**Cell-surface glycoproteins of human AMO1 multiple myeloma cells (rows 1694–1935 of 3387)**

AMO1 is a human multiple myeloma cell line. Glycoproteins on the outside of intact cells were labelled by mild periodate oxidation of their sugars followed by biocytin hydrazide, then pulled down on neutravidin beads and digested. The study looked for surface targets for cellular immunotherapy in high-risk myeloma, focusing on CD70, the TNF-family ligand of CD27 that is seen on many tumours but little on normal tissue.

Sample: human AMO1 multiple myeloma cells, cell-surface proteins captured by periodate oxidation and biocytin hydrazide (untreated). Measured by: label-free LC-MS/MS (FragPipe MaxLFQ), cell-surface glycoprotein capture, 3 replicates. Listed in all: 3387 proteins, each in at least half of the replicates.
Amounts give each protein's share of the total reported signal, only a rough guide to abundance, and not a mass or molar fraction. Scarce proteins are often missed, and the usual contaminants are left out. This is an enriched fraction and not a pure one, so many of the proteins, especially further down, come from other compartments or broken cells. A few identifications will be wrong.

Rank	Gene	Protein id	Protein name	Abundance (ppm)	Detected in
1694	UTP6	Q9NYH9	U3 small nucleolar RNA-associated protein 6 homolog	100	3/3
1695	LARP4B	Q92615	La-related protein 4B	100	3/3
1696	IGFLR1	Q9H665	IGF-like family receptor 1	100	3/3
1697	TGFBR1	P36897	TGF-beta receptor type-1	100	2/3
1698	ACADSB	P45954	Short/branched chain specific acyl-CoA dehydrogenase, mitochondrial	100	3/3
1699	UTP3	Q9NQZ2	Something about silencing protein 10	100	3/3
1700	ECHDC1	Q9NTX5	Ethylmalonyl-CoA decarboxylase	100	3/3
1701	URB1	O60287	Nucleolar pre-ribosomal-associated protein 1	100	3/3
1702	GAPVD1	Q14C86	GTPase-activating protein and VPS9 domain-containing protein 1	100	3/3
1703	RTCB	Q9Y3I0	RNA-splicing ligase RtcB homolog	100	3/3
1704	ATP6AP2	O75787	Renin receptor	100	3/3
1705	MPV17	P39210	Mitochondrial inner membrane protein Mpv17	100	3/3
1706	MRPS2	Q9Y399	Small ribosomal subunit protein uS2m	100	3/3
1707	POLR1G	O15446	DNA-directed RNA polymerase I subunit RPA34	100	3/3
1708	SEC23IP	Q9Y6Y8	SEC23-interacting protein	100	3/3
1709	ATP6V1C1	P21283	V-type proton ATPase subunit C 1	100	3/3
1710	MYEF2	Q9P2K5	Myelin expression factor 2	100	3/3
1711	PHIP	Q8WWQ0	PH-interacting protein	100	3/3
1712	BPTF	Q12830	Nucleosome-remodeling factor subunit BPTF	100	3/3
1713	BAG2	O95816	BAG family molecular chaperone regulator 2	100	2/3
1714	CDK9	P50750	Cyclin-dependent kinase 9	100	3/3
1715	CCDC51	Q96ER9	Mitochondrial potassium channel	100	3/3
1716	PRKCD	Q05655	Protein kinase C delta type	99	3/3
1717	COG1	Q8WTW3	Conserved oligomeric Golgi complex subunit 1	99	3/3
1718	SEC61B	P60468	Protein transport protein Sec61 subunit beta	99	2/3
1719	TUBG1	P23258	Tubulin gamma-1 chain	99	3/3
1720	CARS1	P49589	Cysteine--tRNA ligase, cytoplasmic	99	3/3
1721	MRPS26	Q9BYN8	Small ribosomal subunit protein mS26	99	3/3
1722	CAPZA2	P47755	F-actin-capping protein subunit alpha-2	99	3/3
1723	MAGED2	Q9UNF1	Melanoma-associated antigen D2	99	3/3
1724	KPNA3	O00505	Importin subunit alpha-4	99	3/3
1725	RTN3	O95197	Reticulon-3	99	3/3
1726	NUP62	P37198	Nuclear pore glycoprotein p62	99	3/3
1727	DUS3L	Q96G46	tRNA-dihydrouridine(47) synthase [NAD(P)(+)]-like	99	3/3
1728	SEPTIN11	Q9NVA2	Septin-11	99	3/3
1729	FKBP5	Q13451	Peptidyl-prolyl cis-trans isomerase FKBP5	99	3/3
1730	RIOX2	Q8IUF8	Ribosomal oxygenase 2	98	3/3
1731	PI4KA	P42356	Phosphatidylinositol 4-kinase alpha	98	3/3
1732	NCAPG	Q9BPX3	Condensin complex subunit 3	98	3/3
1733	NACA	E9PAV3	Nascent polypeptide-associated complex subunit alpha, muscle-specific form	98	3/3
1734	PRPF38B	Q5VTL8	Pre-mRNA-splicing factor 38B	98	3/3
1735	TBC1D9B	Q66K14	TBC1 domain family member 9B	98	3/3
1736	NOC4L	Q9BVI4	Nucleolar complex protein 4 homolog	98	3/3
1737	NUP58	Q9BVL2	Nucleoporin p58/p45	98	3/3
1738	GET4	Q7L5D6	Golgi to ER traffic protein 4 homolog	98	3/3
1739	ISOC2	Q96AB3	Isochorismatase domain-containing protein 2	98	3/3
1740	NUP85	Q9BW27	Nuclear pore complex protein Nup85	98	3/3
1741	COMT	P21964	Catechol O-methyltransferase	98	3/3
1742	TRABD	Q9H4I3	TraB domain-containing protein	98	3/3
1743	RANGAP1	P46060	Ran GTPase-activating protein 1	98	3/3
1744	FUBP1	Q96AE4	Far upstream element-binding protein 1	98	3/3
1745	KIF21A	Q7Z4S6	Kinesin-like protein KIF21A	98	3/3
1746	IMP4	Q96G21	U3 small nucleolar ribonucleoprotein protein IMP4	98	3/3
1747	PICALM	Q13492	Phosphatidylinositol-binding clathrin assembly protein	98	3/3
1748	DNAJB6	O75190	DnaJ homolog subfamily B member 6	98	3/3
1749	HAT1	O14929	Histone acetyltransferase type B catalytic subunit	98	3/3
1750	API5	Q9BZZ5	Apoptosis inhibitor 5	98	3/3
1751	BAG6	P46379	Large proline-rich protein BAG6	97	3/3
1752	ELOB	Q15370	Elongin-B	97	3/3
1753	ACTR2	P61160	Actin-related protein 2	97	3/3
1754	CTCF	P49711	Transcriptional repressor CTCF	97	3/3
1755	PAFAH1B2	P68402	Platelet-activating factor acetylhydrolase IB subunit alpha2	97	3/3
1756	COPS3	Q9UNS2	COP9 signalosome complex subunit 3	97	3/3
1757	ZNF207	O43670	BUB3-interacting and GLEBS motif-containing protein ZNF207	97	3/3
1758	DRG2	P55039	Developmentally-regulated GTP-binding protein 2	97	3/3
1759	DDX46	Q7L014	Probable ATP-dependent RNA helicase DDX46	97	3/3
1760	USP28	Q96RU2	Ubiquitin carboxyl-terminal hydrolase 28	97	3/3
1761	TMEM126B	Q8IUX1	Complex I assembly factor TMEM126B, mitochondrial	97	3/3
1762	UNC93B1	Q9H1C4	Protein unc-93 homolog B1	97	3/3
1763	SPPL2B	Q8TCT7	Signal peptide peptidase-like 2B	97	3/3
1764	S100A9	P06702	Protein S100-A9	97	3/3
1765	DTYMK	P23919	Thymidylate kinase	97	3/3
1766	CSDE1	O75534	Cold shock domain-containing protein E1	96	3/3
1767	CCDC28A	Q8IWP9	Coiled-coil domain-containing protein 28A	96	3/3
1768	DBI	P07108	Acyl-CoA-binding protein	96	3/3
1769	TIPRL	O75663	TIP41-like protein	96	3/3
1770	UBE2N	P61088	Ubiquitin-conjugating enzyme E2 N	96	3/3
1771	ATXN2L	Q8WWM7	Ataxin-2-like protein	96	3/3
1772	RPP30	P78346	Ribonuclease P protein subunit p30	96	3/3
1773	NTHL1	P78549	Endonuclease III-like protein 1	96	3/3
1774	RBM22	Q9NW64	Pre-mRNA-splicing factor RBM22	96	3/3
1775	DDX6	P26196	Probable ATP-dependent RNA helicase DDX6	96	3/3
1776	WDR37	Q9Y2I8	WD repeat-containing protein 37	96	3/3
1777	NCBP1	Q09161	Nuclear cap-binding protein subunit 1	96	3/3
1778	UTP20	O75691	Small subunit processome component 20 homolog	96	3/3
1779	PTK2B	Q14289	Protein-tyrosine kinase 2-beta	95	3/3
1780	UGP2	Q16851	UTP--glucose-1-phosphate uridylyltransferase	95	3/3
1781	PCMTD1	Q96MG8	Protein-L-isoaspartate O-methyltransferase domain-containing protein 1	95	3/3
1782	NSUN5	Q96P11	28S rRNA (cytosine-C(5))-methyltransferase	95	3/3
1783	LMF2	Q9BU23	Lipase maturation factor 2	95	3/3
1784	GNL1	P36915	Guanine nucleotide-binding protein-like 1	95	3/3
1785	MRPL9	Q9BYD2	Large ribosomal subunit protein bL9m	95	3/3
1786	POFUT1	Q9H488	GDP-fucose protein O-fucosyltransferase 1	95	3/3
1787	RDH13	Q8NBN7	Retinol dehydrogenase 13	94	3/3
1788	RDX	P35241	Radixin	94	3/3
1789	SELENOF	O60613	Selenoprotein F	94	3/3
1790	CCNT1	O60563	Cyclin-T1	94	3/3
1791	DDR2	Q16832	Discoidin domain-containing receptor 2	94	3/3
1792	MRPL21	Q7Z2W9	Large ribosomal subunit protein bL21m	94	3/3
1793	RANBP1	P43487	Ran-specific GTPase-activating protein	94	3/3
1794	BCS1L	Q9Y276	Mitochondrial chaperone BCS1	94	3/3
1795	ECI2	O75521	Enoyl-CoA delta isomerase 2	94	3/3
1796	HACD2	Q6Y1H2	Very-long-chain (3R)-3-hydroxyacyl-CoA dehydratase 2	94	3/3
1797	CARMIL2	Q6F5E8	Capping protein, Arp2/3 and myosin-I linker protein 2	94	3/3
1798	TPD52	P55327	Tumor protein D52	94	3/3
1799	BMS1	Q14692	Ribosome biogenesis protein BMS1 homolog	93	3/3
1800	TRAM2	Q15035	Translocating chain-associated membrane protein 2	93	3/3
1801	CBR1	P16152	Carbonyl reductase [NADPH] 1	93	3/3
1802	GNL2	Q13823	Nucleolar GTP-binding protein 2	93	3/3
1803	SLC67A1	Q96BI1	Solute carrier family 67 member A1	93	3/3
1804	PPP4R3A	Q6IN85	Serine/threonine-protein phosphatase 4 regulatory subunit 3A	93	3/3
1805	DERA	Q9Y315	Deoxyribose-phosphate aldolase	93	3/3
1806	GTF3C5	Q9Y5Q8	General transcription factor 3C polypeptide 5	93	3/3
1807	WDR75	Q8IWA0	WD repeat-containing protein 75	93	3/3
1808	CUL3	Q13618	Cullin-3	93	3/3
1809	NSDHL	Q15738	Sterol-4-alpha-carboxylate 3-dehydrogenase, decarboxylating	93	3/3
1810	ACTR1B	P42025	Beta-centractin	93	3/3
1811	ZMYND8	Q9ULU4	MYND-type zinc finger-containing chromatin reader ZMYND8	93	3/3
1812	SUN1	O94901	SUN domain-containing protein 1	93	3/3
1813	TES	Q9UGI8	Testin	93	3/3
1814	COPS2	P61201	COP9 signalosome complex subunit 2	93	3/3
1815	IPO11	Q9UI26	Importin-11	93	3/3
1816	WDFY1	Q8IWB7	WD repeat and FYVE domain-containing protein 1	93	3/3
1817	CPSF2	Q9P2I0	Cleavage and polyadenylation specificity factor subunit 2	93	3/3
1818	ADCY7	P51828	Adenylate cyclase type 7	93	3/3
1819	OXA1L	Q15070	Mitochondrial inner membrane protein OXA1L	93	3/3
1820	AP2M1	Q96CW1	AP-2 complex subunit mu	93	3/3
1821	ATAD3B	Q5T9A4	ATPase family AAA domain-containing protein 3B	93	3/3
1822	PSMB3	P49720	Proteasome subunit beta type-3	92	3/3
1823	PITRM1	Q5JRX3	Presequence protease, mitochondrial	92	3/3
1824	PYCR2	Q96C36	Pyrroline-5-carboxylate reductase 2	92	3/3
1825	PRMT5	O14744	Protein arginine N-methyltransferase 5	92	3/3
1826	PAXBP1	Q9Y5B6	PAX3- and PAX7-binding protein 1	92	3/3
1827	ABCF3	Q9NUQ8	ATP-binding cassette sub-family F member 3	92	3/3
1828	CDK12	Q9NYV4	Cyclin-dependent kinase 12	92	3/3
1829	RAB6A	P20340	Ras-related protein Rab-6A	92	3/3
1830	ACTR3	P61158	Actin-related protein 3	92	3/3
1831	CPSF4	O95639	Cleavage and polyadenylation specificity factor subunit 4	92	3/3
1832	NIPBL	Q6KC79	Nipped-B-like protein	92	3/3
1833	RARS2	Q5T160	Probable arginine--tRNA ligase, mitochondrial	92	3/3
1834	RNMT	O43148	mRNA cap guanine-N(7) methyltransferase	92	3/3
1835	FECH	P22830	Ferrochelatase, mitochondrial	92	3/3
1836	VCPIP1	Q96JH7	Deubiquitinating protein VCPIP1	92	3/3
1837	MRPL15	Q9P015	Large ribosomal subunit protein uL15m	91	3/3
1838	TPCN1	Q9ULQ1	Two pore channel protein 1	91	3/3
1839	ZC3H15	Q8WU90	Zinc finger CCCH domain-containing protein 15	91	3/3
1840	SERPINH1	P50454	Serpin H1	91	3/3
1841	RTRAF	Q9Y224	RNA transcription, translation and transport factor protein	91	3/3
1842	GYS1	P13807	Glycogen [starch] synthase, muscle	91	3/3
1843	SESN1	Q9Y6P5	Sestrin-1	91	3/3
1844	DNAJC13	O75165	DnaJ homolog subfamily C member 13	91	3/3
1845	LSS	P48449	Lanosterol synthase	91	3/3
1846	SLC30A5	Q8TAD4	Proton-coupled zinc antiporter SLC30A5	91	3/3
1847	COG5	Q9UP83	Conserved oligomeric Golgi complex subunit 5	91	3/3
1848	MFSD6	Q6ZSS7	Major facilitator superfamily domain-containing protein 6	91	3/3
1849	ACSS1	Q9NUB1	Acetyl-coenzyme A synthetase 2-like, mitochondrial	91	3/3
1850	PARS2	Q7L3T8	Probable proline--tRNA ligase, mitochondrial	90	3/3
1851	KDM1A	O60341	Lysine-specific histone demethylase 1A	90	3/3
1852	DNAJC2	Q99543	DnaJ homolog subfamily C member 2	90	3/3
1853	EWSR1	Q01844	RNA-binding protein EWS	90	3/3
1854	PCYOX1L	Q8NBM8	Prenylcysteine oxidase 1-like	90	3/3
1855	PTPN23	Q9H3S7	Tyrosine-protein phosphatase non-receptor type 23	90	3/3
1856	SMARCAL1	Q9NZC9	SWI/SNF-related matrix-associated actin-dependent regulator of chromatin subfamily A-like protein 1	90	2/3
1857	PARK7	Q99497	Parkinson disease protein 7	90	2/3
1858	ANKFY1	Q9P2R3	Rabankyrin-5	90	3/3
1859	AAAS	Q9NRG9	Aladin	90	3/3
1860	WDR18	Q9BV38	WD repeat-containing protein 18	90	3/3
1861	SARNP	P82979	SAP domain-containing ribonucleoprotein	90	3/3
1862	SIT1	Q9Y3P8	Signaling threshold-regulating transmembrane adapter 1	90	3/3
1863	MGST3	O14880	Glutathione S-transferase 3, mitochondrial	90	3/3
1864	RAD54L2	Q9Y4B4	Helicase ARIP4	90	3/3
1865	PHF3	Q92576	PHD finger protein 3	90	3/3
1866	HK2	P52789	Hexokinase-2	89	3/3
1867	HNRNPLL	Q8WVV9	Heterogeneous nuclear ribonucleoprotein L-like	89	3/3
1868	NDRG1	Q92597	Protein NDRG1	89	3/3
1869	ALKBH5	Q6P6C2	RNA demethylase ALKBH5	89	3/3
1870	TTMP	Q5BVD1	TPA-induced transmembrane protein	89	3/3
1871	UQCRQ	O14949	Cytochrome b-c1 complex subunit 8	89	3/3
1872	MAP4K1	Q92918	Mitogen-activated protein kinase kinase kinase kinase 1	89	3/3
1873	VPS51	Q9UID3	Vacuolar protein sorting-associated protein 51 homolog	89	3/3
1874	UBE2L3	P68036	Ubiquitin-conjugating enzyme E2 L3	89	3/3
1875	CYP20A1	Q6UW02	Cytochrome P450 20A1	89	3/3
1876	CDC73	Q6P1J9	Parafibromin	89	3/3
1877	CAPZB	P47756	F-actin-capping protein subunit beta	89	3/3
1878	CENPC	Q03188	Centromere protein C	89	3/3
1879	HIBADH	P31937	3-hydroxyisobutyrate dehydrogenase, mitochondrial	89	3/3
1880	YWHAH	Q04917	14-3-3 protein eta	89	3/3
1881	NDUFAF4	Q9P032	NADH dehydrogenase [ubiquinone] 1 alpha subcomplex assembly factor 4	89	3/3
1882	HPF1	Q9NWY4	Histone PARylation factor 1	89	3/3
1883	ARHGDIA	P52565	Rho GDP-dissociation inhibitor 1	89	3/3
1884	CNNM2	Q9H8M5	Metal transporter CNNM2	89	3/3
1885	HEATR3	Q7Z4Q2	HEAT repeat-containing protein 3	89	3/3
1886	DPAGT1	Q9H3H5	UDP-N-acetylglucosamine--dolichyl-phosphate N-acetylglucosaminephosphotransferase	89	3/3
1887	IVD	P26440	Isovaleryl-CoA dehydrogenase, mitochondrial	89	3/3
1888	BCAT2	O15382	Branched-chain-amino-acid aminotransferase, mitochondrial	88	3/3
1889	IFNGR1	P15260	Interferon gamma receptor 1	88	3/3
1890	RUFY1	Q96T51	RUN and FYVE domain-containing protein 1	88	2/3
1891	LACTB	P83111	Serine beta-lactamase-like protein LACTB, mitochondrial	88	3/3
1892	JUP	P14923	Junction plakoglobin	88	3/3
1893	GSPT1	P15170	Eukaryotic peptide chain release factor GTP-binding subunit ERF3A	88	3/3
1894	CPOX	P36551	Oxygen-dependent coproporphyrinogen-III oxidase, mitochondrial	88	3/3
1895	PDIA5	Q14554	Protein disulfide-isomerase A5	88	3/3
1896	SAAL1	Q96ER3	Protein SAAL1	88	3/3
1897	GLT8D1	Q68CQ7	Glycosyltransferase 8 domain-containing protein 1	88	3/3
1898	ZNF148	Q9UQR1	Zinc finger protein 148	88	3/3
1899	VBP1	P61758	Prefoldin subunit 3	88	3/3
1900	GSN	P06396	Gelsolin	88	3/3
1901	SLC30A6	Q6NXT4	Zinc transporter 6	88	3/3
1902	SPG7	Q9UQ90	Mitochondrial inner membrane m-AAA protease component paraplegin	88	3/3
1903	RNF20	Q5VTR2	E3 ubiquitin-protein ligase BRE1A	88	3/3
1904	LAMTOR1	Q6IAA8	Ragulator complex protein LAMTOR1	88	3/3
1905	CDH17	Q12864	Cadherin-17	88	3/3
1906	ASNS	P08243	Asparagine synthetase [glutamine-hydrolyzing]	87	3/3
1907	GCDH	Q92947	Glutaryl-CoA dehydrogenase, mitochondrial	87	3/3
1908	CHPF	Q8IZ52	Chondroitin sulfate synthase 2	87	3/3
1909	BTAF1	O14981	TATA-binding protein-associated factor 172	87	3/3
1910	ARMCX3	Q9UH62	Armadillo repeat-containing X-linked protein 3	87	3/3
1911	MT-ND4	P03905	NADH-ubiquinone oxidoreductase chain 4	87	3/3
1912	UTRN	P46939	Utrophin	87	3/3
1913	ASCC2	Q9H1I8	Activating signal cointegrator 1 complex subunit 2	87	3/3
1914	RAB22A	Q9UL26	Ras-related protein Rab-22A	87	3/3
1915	SLC12A6	Q9UHW9	Solute carrier family 12 member 6	87	3/3
1916	RAB14	P61106	Ras-related protein Rab-14	87	3/3
1917	NHLRC3	Q5JS37	NHL repeat-containing protein 3	87	3/3
1918	CBX5	P45973	Chromobox protein homolog 5	87	3/3
1919	GPR108	Q9NPR9	Protein GPR108	87	3/3
1920	COG2	Q14746	Conserved oligomeric Golgi complex subunit 2	87	3/3
1921	HSD17B4	P51659	Peroxisomal multifunctional enzyme type 2	87	3/3
1922	CDC5L	Q99459	Cell division cycle 5-like protein	87	3/3
1923	LSM12	Q3MHD2	Protein LSM12	87	3/3
1924	URB2	Q14146	Unhealthy ribosome biogenesis protein 2 homolog	87	3/3
1925	PFAS	O15067	Phosphoribosylformylglycinamidine synthase	87	3/3
1926	SEC24A	O95486	Protein transport protein Sec24A	86	3/3
1927	CSTB	P04080	Cystatin-B	86	3/3
1928	PCID2	Q5JVF3	PCI domain-containing protein 2	86	3/3
1929	KCNAB2	Q13303	Voltage-gated potassium channel subunit beta-2	86	3/3
1930	COMMD3	Q9UBI1	COMM domain-containing protein 3	86	3/3
1931	PNKP	Q96T60	Bifunctional polynucleotide phosphatase/kinase	86	3/3
1932	AK4	P27144	Adenylate kinase 4, mitochondrial	86	3/3
1933	ITM2B	Q9Y287	Integral membrane protein 2B	86	3/3
1934	YARS2	Q9Y2Z4	Tyrosine--tRNA ligase, mitochondrial	86	3/3
1935	DHX8	Q14562	ATP-dependent RNA helicase DHX8	86	3/3